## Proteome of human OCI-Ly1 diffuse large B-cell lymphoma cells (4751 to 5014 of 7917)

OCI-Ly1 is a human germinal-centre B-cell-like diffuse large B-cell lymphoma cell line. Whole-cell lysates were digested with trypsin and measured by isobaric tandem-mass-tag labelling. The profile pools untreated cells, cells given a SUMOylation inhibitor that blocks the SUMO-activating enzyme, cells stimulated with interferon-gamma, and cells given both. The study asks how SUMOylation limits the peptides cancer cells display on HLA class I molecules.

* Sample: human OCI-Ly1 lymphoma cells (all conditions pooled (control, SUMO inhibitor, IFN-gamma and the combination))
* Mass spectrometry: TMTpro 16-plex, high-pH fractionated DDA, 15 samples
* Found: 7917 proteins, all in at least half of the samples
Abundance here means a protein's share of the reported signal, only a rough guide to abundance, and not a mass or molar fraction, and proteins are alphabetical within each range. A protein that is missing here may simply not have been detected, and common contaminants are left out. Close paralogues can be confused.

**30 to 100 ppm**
gene	accession	protein name
ACSS1	Q9NUB1	Acetyl-coenzyme A synthetase 2-like, mitochondrial
ADA	P00813	Adenosine deaminase
ADNP2	Q6IQ32	Activity-dependent neuroprotector homeobox protein 2
AKAP10	O43572	A-kinase anchor protein 10, mitochondrial
AKIRIN2	Q53H80	Akirin-2
ALG1	Q9BT22	Chitobiosyldiphosphodolichol beta-mannosyltransferase
ANAPC16	Q96DE5	Anaphase-promoting complex subunit 16
AP4M1	O00189	AP-4 complex subunit mu-1
APOO	Q9BUR5	MICOS complex subunit MIC26
ARFGAP3	Q9NP61	ADP-ribosylation factor GTPase-activating protein 3
ARHGAP19	Q14CB8	Rho GTPase-activating protein 19
ARL6IP6	Q8N6S5	ADP-ribosylation factor-like protein 6-interacting protein 6
ASB3	Q9Y575	Ankyrin repeat and SOCS box protein 3
ASF1A	Q9Y294	Histone chaperone ASF1A
ATF2	P15336	Cyclic AMP-dependent transcription factor ATF-2
ATG4C	Q96DT6	Cysteine protease ATG4C
ATP6AP2	O75787	Renin receptor
ATPAF2	Q8N5M1	ATP synthase mitochondrial F1 complex assembly factor 2
BCL2L11	O43521	Bcl-2-like protein 11
BCORL1	Q5H9F3	BCL-6 corepressor-like protein 1
BIK	Q13323	Bcl-2-interacting killer
BLK	P51451	Tyrosine-protein kinase Blk
BNIP3	Q12983	BCL2/adenovirus E1B 19 kDa protein-interacting protein 3
BORA	Q6PGQ7	Protein aurora borealis
BRCA2	P51587	Breast cancer type 2 susceptibility protein
C18orf32	Q8TCD1	UPF0729 protein C18orf32
C9orf40	Q8IXQ3	Uncharacterized protein C9orf40
CACUL1	Q86Y37	CDK2-associated and cullin domain-containing protein 1
CAPN15	O75808	Calpain-15
CC2D1B	Q5T0F9	Coiled-coil and C2 domain-containing protein 1B
CDC45	O75419	Cell division control protein 45 homolog
CDKN2A	P42771	Cyclin-dependent kinase inhibitor 2A
CEP78	Q5JTW2	Centrosomal protein of 78 kDa
CGN	Q9P2M7	Cingulin
CHCHD1	Q96BP2	Small ribosomal subunit protein mS37
CHCHD7	Q9BUK0	Coiled-coil-helix-coiled-coil-helix domain-containing protein 7
CHLSN	Q9BRJ6	Protein cholesin
CNOT6L	Q96LI5	CCR4-NOT transcription complex subunit 6-like
CNOT8	Q9UFF9	CCR4-NOT transcription complex subunit 8
COA3	Q9Y2R0	Cytochrome c oxidase assembly factor 3 homolog, mitochondrial
COMTD1	Q86VU5	Catechol O-methyltransferase domain-containing protein 1
COPS8	Q99627	COP9 signalosome complex subunit 8
COQ5	Q5HYK3	2-methoxy-6-polyprenyl-1,4-benzoquinol methylase, mitochondrial
CPOX	P36551	Oxygen-dependent coproporphyrinogen-III oxidase, mitochondrial
CTDSPL2	Q05D32	CTD small phosphatase-like protein 2
CTU2	Q2VPK5	Cytoplasmic tRNA 2-thiolation protein 2
CXCR5	P32302	C-X-C chemokine receptor type 5
CYBA	P13498	Cytochrome b-245 light chain
CYBB	P04839	NADPH oxidase 2
CYP20A1	Q6UW02	Cytochrome P450 20A1
DAPL1	A0PJW8	Death-associated protein-like 1
DCAKD	Q8WVC6	Dephospho-CoA kinase domain-containing protein
DENND4B	O75064	DENN domain-containing protein 4B
DESI1	Q6ICB0	Desumoylating isopeptidase 1
DHX35	Q9H5Z1	Probable ATP-dependent RNA helicase DHX35
DIP2A	Q14689	Disco-interacting protein 2 homolog A
DIPK2A	Q8NDZ4	Divergent protein kinase domain 2A
DNAH7	Q8WXX0	Dynein axonemal heavy chain 7
DNAJC17	Q9NVM6	DnaJ homolog subfamily C member 17
DOCK9	Q9BZ29	Dedicator of cytokinesis protein 9
DPY30	Q9C005	Protein dpy-30 homolog
DST	Q03001	Dystonin
EMC2	Q15006	ER membrane protein complex subunit 2
EMC4	Q5J8M3	ER membrane protein complex subunit 4
ENOPH1	Q9UHY7	Enolase-phosphatase E1
EPS8L2	Q9H6S3	Epidermal growth factor receptor kinase substrate 8-like protein 2
ERCC1	P07992	DNA excision repair protein ERCC-1
ESCO2	Q56NI9	N-acetyltransferase ESCO2
FAM117A	Q9C073	Protein FAM117A
FAM76A	Q8TAV0	Protein FAM76A
FAM83D	Q9H4H8	Protein FAM83D
FARS2	O95363	Phenylalanine--tRNA ligase, mitochondrial
FBXL20	Q96IG2	F-box/LRR-repeat protein 20
FBXO3	Q9UK99	F-box only protein 3
FBXO45	P0C2W1	F-box/SPRY domain-containing protein 1
FCHO2	Q0JRZ9	F-BAR domain only protein 2
FCSK	Q8N0W3	L-fucose kinase
FDX1	P10109	Adrenodoxin, mitochondrial
FIRRM	Q9NSG2	FIGNL1-interacting regulator of recombination and mitosis
FSCN1	Q16658	Fascin
GALE	Q14376	UDP-glucose 4-epimerase
GEMIN6	Q8WXD5	Gem-associated protein 6
GID8	Q9NWU2	Glucose-induced degradation protein 8 homolog
GINS1	Q14691	DNA replication complex GINS protein PSF1
GOSR1	O95249	Golgi SNAP receptor complex member 1
GPR183	P32249	G-protein coupled receptor 183
GRAMD1C	Q8IYS0	Protein Aster-C
GTF2H2C/GTF2H2	Q6P1K8	General transcription factor IIH subunit 2-like protein
GTPBP6	O43824	Putative GTP-binding protein 6
HASPIN	Q8TF76	Serine/threonine-protein kinase haspin
HDHD2	Q9H0R4	Haloacid dehalogenase-like hydrolase domain-containing protein 2
HINT3	Q9NQE9	Adenosine 5'-monophosphoramidase HINT3
INF2	Q27J81	Inverted formin-2
ISCA1	Q9BUE6	Iron-sulfur cluster assembly 1 homolog, mitochondrial
JADE1	Q6IE81	Protein Jade-1
JRK	O75564	Jerky protein homolog
KLHL7	Q8IXQ5	Kelch-like protein 7
LACTB	P83111	Serine beta-lactamase-like protein LACTB, mitochondrial
LMAN2L	Q9H0V9	VIP36-like protein
LMTK2	Q8IWU2	Serine/threonine-protein kinase LMTK2
LRPAP1	P30533	Alpha-2-macroglobulin receptor-associated protein
LSM5	Q9Y4Y9	U6 snRNA-associated Sm-like protein LSm5
LYRM7	Q5U5X0	Complex III assembly factor LYRM7
MACO1	Q8N5G2	Macoilin
MADD	Q8WXG6	MAP kinase-activating death domain protein
MAN1B1	Q9UKM7	Endoplasmic reticulum mannosyl-oligosaccharide 1,2-alpha-mannosidase
MAP3K1	Q13233	Mitogen-activated protein kinase kinase kinase 1
MARS2	Q96GW9	Methionine--tRNA ligase, mitochondrial
MBIP	Q9NS73	MAP3K12-binding inhibitory protein 1
MBLAC2	Q68D91	Acyl-coenzyme A thioesterase MBLAC2
MCUR1	Q96AQ8	Mitochondrial calcium uniporter regulator 1
MED13	Q9UHV7	Mediator of RNA polymerase II transcription subunit 13
MED18	Q9BUE0	Mediator of RNA polymerase II transcription subunit 18
MED20	Q9H944	Mediator of RNA polymerase II transcription subunit 20
MED22	Q15528	Mediator of RNA polymerase II transcription subunit 22
MED26	O95402	Mediator of RNA polymerase II transcription subunit 26
MED27	Q6P2C8	Mediator of RNA polymerase II transcription subunit 27
MED28	Q9H204	Mediator of RNA polymerase II transcription subunit 28
MEMO1	Q9Y316	Protein MEMO1
MICOS13	Q5XKP0	MICOS complex subunit MIC13
MIEN1	Q9BRT3	Migration and invasion enhancer 1
MINK1	Q8N4C8	Misshapen-like kinase 1
MIS12	Q9H081	Protein MIS12 homolog
MLLT6	P55198	Protein AF-17
MOB2	Q70IA6	MOB kinase activator 2
MOB3A	Q96BX8	MOB kinase activator 3A
MOCS3	O95396	Adenylyltransferase and sulfurtransferase MOCS3
MRPL10	Q7Z7H8	Large ribosomal subunit protein uL10m
MRPL22	Q9NWU5	Large ribosomal subunit protein uL22m
MRPL23	Q16540	Large ribosomal subunit protein uL23m
MRPL42	Q9Y6G3	Large ribosomal subunit protein mL42
MRPL43	Q8N983	Large ribosomal subunit protein mL43
MRPL49	Q13405	Large ribosomal subunit protein mL49
MTFR1	Q15390	Mitochondrial fission regulator 1
MTFR1L	Q9H019	Mitochondrial fission regulator 1-like
MTG2	Q9H4K7	Mitochondrial ribosome-associated GTPase 2
MTHFSD	Q2M296	Methenyltetrahydrofolate synthase domain-containing protein
MTIF3	Q9H2K0	Translation initiation factor IF-3, mitochondrial
MTMR10	Q9NXD2	Myotubularin-related protein 10
MTMR8	Q96EF0	Phosphatidylinositol-3,5-bisphosphate 3-phosphatase MTMR8
MYBPC2	Q14324	Myosin-binding protein C, fast-type
NBDY	A0A0U1RRE5	Negative regulator of P-body association
NDUFB4	O95168	NADH dehydrogenase [ubiquinone] 1 beta subcomplex subunit 4
NEB	P20929	Nebulin
NECAP1	Q8NC96	Adaptin ear-binding coat-associated protein 1
NEIL1	Q96FI4	Endonuclease 8-like 1
NFATC2IP	Q8NCF5	NFATC2-interacting protein
NFYB	P25208	Nuclear transcription factor Y subunit beta
NHP2	Q9NX24	H/ACA ribonucleoprotein complex subunit 2
NIT1	Q86X76	Deaminated glutathione amidase
NMNAT1	Q9HAN9	Nicotinamide/nicotinic acid mononucleotide adenylyltransferase 1
NOP10	Q9NPE3	H/ACA ribonucleoprotein complex subunit 3
NQO2	P16083	Ribosyldihydronicotinamide dehydrogenase [quinone]
NT5DC2	Q9H857	5'-nucleotidase domain-containing protein 2
NUDT19	A8MXV4	Acyl-coenzyme A diphosphatase NUDT19
ODC1	P11926	Ornithine decarboxylase
OPA3	Q9H6K4	Optic atrophy 3 protein
OXSM	Q9NWU1	3-oxoacyl-[acyl-carrier-protein] synthase, mitochondrial
PAAF1	Q9BRP4	Proteasomal ATPase-associated factor 1
PAG1	Q9NWQ8	Phosphoprotein associated with glycosphingolipid-enriched microdomains 1
PARPBP	Q9NWS1	PCNA-interacting partner
PCBD2	Q9H0N5	Pterin-4-alpha-carbinolamine dehydratase 2
PCYOX1	Q9UHG3	Prenylcysteine oxidase 1
PDCD2	Q16342	Programmed cell death protein 2
PDF	Q9HBH1	Peptide deformylase, mitochondrial
PEA15	Q15121	Astrocytic phosphoprotein PEA-15
PEF1	Q9UBV8	Peflin
PHF21A	Q96BD5	PHD finger protein 21A
PI4K2B	Q8TCG2	Phosphatidylinositol 4-kinase type 2-beta
PIGT	Q969N2	GPI-anchor transamidase component PIGT
PLA2G15	Q8NCC3	Lysosomal phospholipase A and acyltransferase
POLR1D	P0DPB5	Protein POLR1D, isoform 2
PPCDC	Q96CD2	Phosphopantothenoylcysteine decarboxylase
PPP1R2/PPP1R2B	P41236	Protein phosphatase inhibitor 2
PRKACA	P17612	cAMP-dependent protein kinase catalytic subunit alpha
PRKAR1B	P31321	cAMP-dependent protein kinase type I-beta regulatory subunit
PSMA8	Q8TAA3	Proteasome subunit alpha-type 8
PTCD2	Q8WV60	Pentatricopeptide repeat-containing protein 2, mitochondrial
PTPN22	Q9Y2R2	Tyrosine-protein phosphatase non-receptor type 22
PXMP2	Q9NR77	Peroxisomal membrane protein 2
R3HDM1	Q15032	R3H domain-containing protein 1
RAB22A	Q9UL26	Ras-related protein Rab-22A
RAD54L	Q92698	DNA repair and recombination protein RAD54-like
RBBP9	O75884	Serine hydrolase RBBP9
RBFA	Q8N0V3	Putative ribosome-binding factor A, mitochondrial
RBM7	Q9Y580	RNA-binding protein 7
RBMXL1	Q96E39	RNA binding motif protein, X-linked-like-1
RBSN	Q9H1K0	Rabenosyn-5
REST	Q13127	RE1-silencing transcription factor
RFT1	Q96AA3	Man(5)GlcNAc(2)-PP-dolichol translocation protein RFT1
RINL	Q6ZS11	Ras and Rab interactor-like protein
RIPOR1	Q6ZS17	Rho family-interacting cell polarization regulator 1
RPS6KA4	O75676	Ribosomal protein S6 kinase alpha-4
RTTN	Q86VV8	Rotatin
SATB2	Q9UPW6	DNA-binding protein SATB2
SCAMP4	Q969E2	Secretory carrier-associated membrane protein 4
SCLY	Q96I15	Selenocysteine lyase
SDCCAG8	Q86SQ7	Serologically defined colon cancer antigen 8
SEC11A	P67812	Signal peptidase complex catalytic subunit SEC11A
SENP2	Q9HC62	Sentrin-specific protease 2
SENP5	Q96HI0	Sentrin-specific protease 5
SERF2	P84101	Small EDRK-rich factor 2
SERINC5	Q86VE9	Serine incorporator 5
SF3B5	Q9BWJ5	Splicing factor 3B subunit 5
SHARPIN	Q9H0F6	Sharpin
SHFL	Q9NUL5	Shiftless antiviral inhibitor of ribosomal frameshifting protein
SHPK	Q9UHJ6	Sedoheptulokinase
SIK2	Q9H0K1	Serine/threonine-protein kinase SIK2
SKP2	Q13309	S-phase kinase-associated protein 2
SLC15A4	Q8N697	Solute carrier family 15 member 4
SLC16A1	P53985	Monocarboxylate transporter 1
SLC38A5	Q8WUX1	Sodium-coupled neutral amino acid transporter 5
SMAD2	Q15796	Mothers against decapentaplegic homolog 2
SMAD5	Q99717	Mothers against decapentaplegic homolog 5
SMYD4	Q8IYR2	Protein-lysine N-methyltransferase SMYD4
SNX12	Q9UMY4	Sorting nexin-12
SNX13	Q9Y5W8	Sorting nexin-13
SSNA1	O43805	Microtubule nucleation factor SSNA1
STX10	O60499	Syntaxin-10
TCF4	P15884	Transcription factor 4
TCF7L2	Q9NQB0	Transcription factor 7-like 2
TECPR1	Q7Z6L1	Tectonin beta-propeller repeat-containing protein 1
TICAM2/TMED7	Q86XR7	TIR domain-containing adapter molecule 2
TMCC1	O94876	Transmembrane and coiled-coil domains protein 1
TMED9	Q9BVK6	Transmembrane emp24 domain-containing protein 9
TMEM102	Q8N9M5	Transmembrane protein 102
TMEM106B	Q9NUM4	Transmembrane protein 106B
TMEM156	Q8N614	Transmembrane protein 156
TMEM259	Q4ZIN3	Membralin
TP53BP2	Q13625	Apoptosis-stimulating of p53 protein 2
TRAF4	Q9BUZ4	TNF receptor-associated factor 4
TREX1	Q9NSU2	Three-prime repair exonuclease 1
TRIM11	Q96F44	E3 ubiquitin-protein ligase TRIM11
TRIOBP	Q9H2D6	TRIO and F-actin-binding protein
TRMT61A	Q96FX7	tRNA (adenine(58)-N(1))-methyltransferase catalytic subunit TRMT61A
TRMT61B	Q9BVS5	tRNA (adenine(58)-N(1))-methyltransferase, mitochondrial
TROAP	Q12815	Tastin
TSC22D4	Q9Y3Q8	TSC22 domain family protein 4
TSPAN31	Q12999	Tetraspanin-31
TTC13	Q8NBP0	Tetratricopeptide repeat protein 13
TXLNB	Q8N3L3	Beta-taxilin
UBA52	P62987	Ubiquitin-ribosomal protein eL40 fusion protein
UBE2D3/UBE2D2	P61077	Ubiquitin-conjugating enzyme E2 D3
UBE2E3	Q969T4	Ubiquitin-conjugating enzyme E2 E3
UQCR10	Q9UDW1	Cytochrome b-c1 complex subunit 9
USP3	Q9Y6I4	Ubiquitin carboxyl-terminal hydrolase 3
UXT	Q9UBK9	Protein UXT
VGLL4	Q14135	Transcription cofactor vestigial-like protein 4
WARS2	Q9UGM6	Tryptophan--tRNA ligase, mitochondrial
WDR19	Q8NEZ3	WD repeat-containing protein 19
WDR41	Q9HAD4	WD repeat-containing protein 41
WWP2	O00308	NEDD4-like E3 ubiquitin-protein ligase WWP2
XYLB	O75191	Xylulose kinase
YPEL5	P62699	Protein yippee-like 5
ZBTB33	Q86T24	Transcriptional regulator Kaiso
ZFX	P17010	Zinc finger X-chromosomal protein
ZFYVE19	Q96K21	Abscission/NoCut checkpoint regulator
ZNF143	P52747	Zinc finger protein 143
ZNF646	O15015	Zinc finger protein 646
ZNF761	Q86XN6	Zinc finger protein 761
ZNHIT2	Q9UHR6	Zinc finger HIT domain-containing protein 2
ZRANB3	Q5FWF4	DNA annealing helicase and endonuclease ZRANB3
ZSWIM8	A7E2V4	Zinc finger SWIM domain-containing protein 8
ZZZ3	Q8IYH5	ZZ-type zinc finger-containing protein 3